**rpoS (RNA polymerase sigma factor RpoS) in Pseudomonas putida [Q88ME8]**

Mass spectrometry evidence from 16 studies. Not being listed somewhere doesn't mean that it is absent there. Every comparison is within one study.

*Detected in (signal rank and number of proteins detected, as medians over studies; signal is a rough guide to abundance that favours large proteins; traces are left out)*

• cultured cells | #640 of 2000 (15 studies, middle half 330 to 1000)

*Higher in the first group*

• 2-aminoethylphosphonate as sole phosphorus source vs low phosphate, in membrane-enriched fraction of cultured Pseudomonas putida BIRD-1 ΔaepXVW mutant cells: 3.1x (n=3)
• gacA deletion vs parent strain, in engineered Pseudomonas putida KT2440 strain 2162 cells: 1.9x (n=4)
• acetate vs glucose as carbon source, in Pseudomonas putida KT2440 wild-type strain cultures: 2x (n=3)
• 1 g/L isoprenol vs glucose, in Pseudomonas putida KT2440 wild-type cells carrying plasmid pTE518: 3.2x (n=2)
• 2 g/L isoprenol vs glucose, in Pseudomonas putida KT2440 wild-type cells carrying plasmid pTE518: 4.4x (n=2)
• 30 mM NaF vs no NaF in PP_3125 deletion, in Pseudomonas putida KT2440 cells in early exponential growth: 1.7x (n=3)
• 0.2 mM NaF vs no NaF in crcB deletion, in Pseudomonas putida KT2440 cells in early exponential growth: 1.8x (n=3)

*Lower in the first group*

• fleQ deletion vs parent strain, in engineered Pseudomonas putida KT2440 strain 2162 cells: 1.6x (n=4)
• L-malate added to D-alanine vs D-alanine alone, in engineered Pseudomonas putida KT2440 strain grown in M9 minimal medium: 2.2x (n=3)
• p-coumarate added to D-alanine and L-malate vs D-alanine and L-malate alone, in engineered Pseudomonas putida KT2440 strain grown in M9 minimal medium: 3.3x (n=3)
• isoprenol vs no isoprenol, in Pseudomonas putida KT2440 strain HGL0496 cultured in M9 glucose medium: 2.5x (n=3)
• isoprenol vs no isoprenol, in Pseudomonas putida KT2440 strain HGL0500 cultured in M9 glucose medium: 2.2x (n=3)
• isoprenol vs no isoprenol, in Pseudomonas putida KT2440 strain HGL0638 cultured in M9 glucose medium: 8.7x (n=3)
• evolved strain LSM1 vs parental strain JE3692, both in glucose minimal medium, in cells of engineered Pseudomonas putida KT2440 strains: 1.9x (n=4)
• evolved strain LSM1 vs parental strain JE3692, both in high sugar mixture medium, in cells of engineered Pseudomonas putida KT2440 strains: 2.2x (n=4)
• high sugar mixture vs glucose minimal medium, evolved strain LSM1, in cells of engineered Pseudomonas putida KT2440 strains: 1.6x (n=4)
• 1 g/L isoprenol vs no isoprenol, in Pseudomonas putida KT2440 carrying an empty vector: 2x (n=4)
• 24 h vs 8 h in deepwell plates, in Pseudomonas putida KT2440 engineered strain 2595: 13x (n=3)
• 48 h vs 8 h in deepwell plates, in Pseudomonas putida KT2440 engineered strain 2595: 41x (n=3)
• 24 h vs 8 h in tubes, in Pseudomonas putida KT2440 engineered strain 2595: 5.8x (n=3)
• 48 h vs 8 h in tubes, in Pseudomonas putida KT2440 engineered strain 2595: 41x (n=3)
• CRISPRi PP_0368+PP_0437 vs control strain, in Pseudomonas putida KT2440 CRISPRi strains engineered for isoprenol production: 1.9x (n=3)
• CRISPRi PP_0368+PP_0812+PP_4189 vs control strain, in Pseudomonas putida KT2440 CRISPRi strains engineered for isoprenol production: 1.7x (n=3)
• CRISPRi PP_0813+PP_0814+PP_0815 vs control strain, in Pseudomonas putida KT2440 CRISPRi strains engineered for isoprenol production: 1.6x (n=3)
• CRISPRi PP_0814+PP_0815+PP_1506 vs control strain, in Pseudomonas putida KT2440 CRISPRi strains engineered for isoprenol production: 1.5x (n=3)
• acetate-evolved clone vs parental strain, both grown in 100 mM acetate, in genome-reduced Pseudomonas putida KT2440 SEM1.4 cells grown on acetate minimal medium: 3.7x (n=4)
• gacA E197K and fabB L77P double mutant vs parental strain, both grown in 100 mM acetate, in genome-reduced Pseudomonas putida KT2440 SEM1.4 cells grown on acetate minimal medium: 2.9x (n=4)